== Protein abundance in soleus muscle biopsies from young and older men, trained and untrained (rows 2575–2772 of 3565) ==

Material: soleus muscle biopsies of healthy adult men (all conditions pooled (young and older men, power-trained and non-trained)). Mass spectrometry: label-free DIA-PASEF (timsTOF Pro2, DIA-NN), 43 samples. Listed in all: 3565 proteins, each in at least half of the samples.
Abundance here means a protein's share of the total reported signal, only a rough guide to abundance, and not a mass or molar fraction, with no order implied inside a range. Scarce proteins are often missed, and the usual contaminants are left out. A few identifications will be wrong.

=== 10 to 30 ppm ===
ABCB10 (ATP-binding cassette sub-family B member 10, mitochondrial); ABCD3 (ATP-binding cassette sub-family D member 3); ABHD5 (1-acylglycerol-3-phosphate O-acyltransferase ABHD5); ABI1 (Abl interactor 1); ACBD3 (Golgi resident protein GCP60); ACOX1 (Peroxisomal acyl-coenzyme A oxidase 1); ADO (2-aminoethanethiol dioxygenase); AFDN (Afadin); AFG1L (AFG1-like ATPase); AGBL1 (Cytosolic carboxypeptidase 4); AGPAT3 (1-acyl-sn-glycerol-3-phosphate acyltransferase gamma); AKT1 (RAC-alpha serine/threonine-protein kinase); ALDH1A2 (Retinal dehydrogenase 2); AP2S1 (AP-2 complex subunit sigma); ARHGEF7 (Rho guanine nucleotide exchange factor 7); ARMC8 (Armadillo repeat-containing protein 8); ASPSCR1 (Tether containing UBX domain for GLUT4); ATG4B (Cysteine protease ATG4B); ATP6AP1 (V-type proton ATPase subunit S1); ATP6V0D1 (V-type proton ATPase subunit d 1); BTF3 (Transcription factor BTF3); CBR3 (Carbonyl reductase [NADPH] 3); CCDC25 (Coiled-coil domain-containing protein 25); CCDC9B (Coiled-coil domain-containing protein 9B); CD109 (CD109 antigen); CD38 (ADP-ribosyl cyclase/cyclic ADP-ribose hydrolase 1); CDC37L1 (Hsp90 co-chaperone Cdc37-like 1).
CDK4 (Cyclin-dependent kinase 4); CDK5 (Cyclin-dependent kinase 5); CES1 (Liver carboxylesterase 1); CLCC1 (Chloride channel CLIC-like protein 1); CLDN5 (Claudin-5); COPE (Coatomer subunit epsilon); CPSF7 (Cleavage and polyadenylation specificity factor subunit 7); CSPG4 (Chondroitin sulfate proteoglycan 4); CTNNB1 (Catenin beta-1); CTPS1 (CTP synthase 1); CTSA (Lysosomal protective protein); CTSF (Cathepsin F); DCUN1D2 (DCN1-like protein 2); DDX5 (Probable ATP-dependent RNA helicase DDX5); DIP2C (Disco-interacting protein 2 homolog C); EEF2K (Eukaryotic elongation factor 2 kinase); EFEMP1 (EGF-containing fibulin-like extracellular matrix protein 1); EFL1 (Elongation factor-like GTPase 1); EIF2B3 (Translation initiation factor eIF2B subunit gamma); EPM2AIP1 (EPM2A-interacting protein 1); ERLEC1 (Endoplasmic reticulum lectin 1); ERLIN1 (Erlin-1); FASN (Fatty acid synthase); FBXO40 (F-box only protein 40); FBXO6 (F-box only protein 6); FHIT (Bis(5'-adenosyl)-triphosphatase); FKBP8 (Peptidyl-prolyl cis-trans isomerase FKBP8).
FMOD (Fibromodulin); G6PD (Glucose-6-phosphate 1-dehydrogenase); GADD45GIP1 (Large ribosomal subunit protein mL64); GALNT2 (Polypeptide N-acetylgalactosaminyltransferase 2); GATB (Glutamyl-tRNA(Gln) amidotransferase subunit B, mitochondrial); GBA1 (Lysosomal acid glucosylceramidase); GCFC2 (Intron Large complex component GCFC2); GFPT1 (Glutamine--fructose-6-phosphate aminotransferase [isomerizing] 1); GLG1 (Golgi apparatus protein 1); GMPS (GMP synthase [glutamine-hydrolyzing]); GNL1 (Guanine nucleotide-binding protein-like 1); GNS (N-acetylglucosamine-6-sulfatase); GORASP2 (Golgi reassembly-stacking protein 2); GTF2I (General transcription factor II-I); HACD1 (Very-long-chain (3R)-3-hydroxyacyl-CoA dehydratase 1); HDAC2 (Histone deacetylase 2); HDGFL2 (Hepatoma-derived growth factor-related protein 2); HOMER3 (Homer protein homolog 3); ICAM1 (Intercellular adhesion molecule 1); IGBP1 (Immunoglobulin-binding protein 1); IPO9 (Importin-9); ISCA2 (Iron-sulfur cluster assembly 2 homolog, mitochondrial); KANK2 (KN motif and ankyrin repeat domain-containing protein 2); KANK3 (KN motif and ankyrin repeat domain-containing protein 3); KIFBP (KIF-binding protein); KLHL22 (Kelch-like protein 22); KLKB1 (Plasma kallikrein).
LIMA1 (LIM domain and actin-binding protein 1); LIPE (Hormone-sensitive lipase); LIPT2 (Octanoyl-[acyl-carrier-protein]:protein N-octanoyltransferase LIPT2, mitochondrial); LRRC40 (Leucine-rich repeat-containing protein 40); LSM14A (Protein LSM14 homolog A); LSMEM1 (Leucine-rich single-pass membrane protein 1); LYAR (Cell growth-regulating nucleolar protein); MAP1B (Microtubule-associated protein 1B); MFGE8 (Lactadherin); MKNK1 (MAP kinase-interacting serine/threonine-protein kinase 1); MPO (Myeloperoxidase); MRPL14 (Large ribosomal subunit protein uL14m); MRPL27 (Large ribosomal subunit protein bL27m); MRPL30 (Large ribosomal subunit protein uL30m); MRPL48 (Large ribosomal subunit protein mL48); MRPL49 (Large ribosomal subunit protein mL49); MRPL55 (Large ribosomal subunit protein mL55); MRPS10 (Small ribosomal subunit protein uS10m); MVD (Diphosphomevalonate decarboxylase); MYO1B (Unconventional myosin-Ib); NANP (N-acylneuraminate-9-phosphatase); NCAM1 (Neural cell adhesion molecule 1); NCKAP1 (Nck-associated protein 1); NCKIPSD (NCK-interacting protein with SH3 domain); NDRG1 (Protein NDRG1); NEU3 (Sialidase-3); NFATC1 (Nuclear factor of activated T-cells, cytoplasmic 1).
NMD3 (60S ribosomal export protein NMD3); NUCKS1 (Nuclear ubiquitous casein and cyclin-dependent kinase substrate 1); NUP205 (Nuclear pore complex protein Nup205); OSBPL6 (Oxysterol-binding protein-related protein 6); OTULIN (Ubiquitin thioesterase otulin); OXNAD1 (Oxidoreductase NAD-binding domain-containing protein 1); PABPN1 (Polyadenylate-binding protein 2); PARS2 (Probable proline--tRNA ligase, mitochondrial); PCM1 (Pericentriolar material 1 protein); PCOLCE (Procollagen C-endopeptidase enhancer 1); PDCD4 (Programmed cell death protein 4); PEA15 (Astrocytic phosphoprotein PEA-15); PLCL2 (Inactive phospholipase C-like protein 2); PLXDC2 (Plexin domain-containing protein 2); PPM1G (Protein phosphatase 1G); PPOX (Protoporphyrinogen oxidase); PPP1R2 (Protein phosphatase inhibitor 2); PPP1R27 (Protein phosphatase 1 regulatory subunit 27); PPP6R3 (Serine/threonine-protein phosphatase 6 regulatory subunit 3); PRCP (Lysosomal Pro-X carboxypeptidase); PRPF31 (U4/U6 small nuclear ribonucleoprotein Prp31); PSME3 (Proteasome activator complex subunit 3); PTMA (Prothymosin alpha); PTPN23 (Tyrosine-protein phosphatase non-receptor type 23); PTRHD1 (Putative peptidyl-tRNA hydrolase PTRHD1); PURB (Transcriptional regulator protein Pur-beta); PUS1 (Pseudouridylate synthase 1 homolog).
PYM1 (Partner of Y14 and mago); RAB13 (Ras-related protein Rab-13); RAB23 (Ras-related protein Rab-23); RAB3GAP2 (Rab3 GTPase-activating protein non-catalytic subunit); RAB9B (Ras-related protein Rab-9B); RABGGTB (Geranylgeranyl transferase type-2 subunit beta); RABL6 (Rab-like protein 6); RASIP1 (Ras-interacting protein 1); RBM17 (Splicing factor 45); RCC1L (RCC1-like G exchanging factor-like protein); RECQL (ATP-dependent DNA helicase Q1); RELA (Transcription factor p65); RFTN1 (Raftlin); RHOT2 (Mitochondrial Rho GTPase 2); RIC8A (Chaperone Ric-8A); RNPS1 (RNA-binding protein with serine-rich domain 1); RRBP1 (Ribosome-binding protein 1); SCGB1D2 (Secretoglobin family 1D member 2); SEPHS1 (Selenide, water dikinase 1); SEPTIN10 (Septin-10); SF3B6 (Splicing factor 3B subunit 6); SGPL1 (Sphingosine-1-phosphate lyase 1); SGTA (Small glutamine-rich tetratricopeptide repeat-containing protein alpha); SLC2A5 (Solute carrier family 2, facilitated glucose transporter member 5); SLC66A2 (Solute carrier family 66 member 2); SMDT1 (Essential MCU regulator, mitochondrial); SNRPA (U1 small nuclear ribonucleoprotein A).
SNRPD3 (Small nuclear ribonucleoprotein Sm D3); SNX17 (Sorting nexin-17); SNX6 (Sorting nexin-6); SPARCL1 (SPARC-like protein 1); SPART (Spartin); SRP54 (Signal recognition particle subunit SRP54); SRSF2 (Serine/arginine-rich splicing factor 2); SRSF5 (Serine/arginine-rich splicing factor 5); STS (Steryl-sulfatase); STX17 (Syntaxin-17); SYNJ2BP (Synaptojanin-2-binding protein); TBC1D15 (TBC1 domain family member 15); TBCC (Tubulin-specific chaperone C); TCERG1 (Transcription elongation regulator 1); TES (Testin); TGFB1I1 (Transforming growth factor beta-1-induced transcript 1 protein); TIMM17B (Mitochondrial import inner membrane translocase subunit Tim17-B); TMCC3 (Transmembrane and coiled-coil domain protein 3); TMEM30A (Cell cycle control protein 50A); TNKS1BP1 (182 kDa tankyrase-1-binding protein); TPMT (Thiopurine S-methyltransferase); TRAPPC2L (Trafficking protein particle complex subunit 2-like protein); TTC9 (Tetratricopeptide repeat protein 9A); TXNDC12 (Thioredoxin domain-containing protein 12); UBAP2 (Ubiquitin-associated protein 2); UBLCP1 (Ubiquitin-like domain-containing CTD phosphatase 1); UFC1 (Ubiquitin-fold modifier-conjugating enzyme 1).
USP24 (Ubiquitin carboxyl-terminal hydrolase 24); WARS2 (Tryptophan--tRNA ligase, mitochondrial); WBP4 (WW domain-binding protein 4); WDR37 (WD repeat-containing protein 37); XPNPEP3 (Xaa-Pro aminopeptidase 3); YME1L1 (ATP-dependent zinc metalloprotease YME1L1); YOD1 (Ubiquitin thioesterase OTU1); ZMPSTE24 (CAAX prenyl protease 1 homolog); ZNF207 (BUB3-interacting and GLEBS motif-containing protein ZNF207).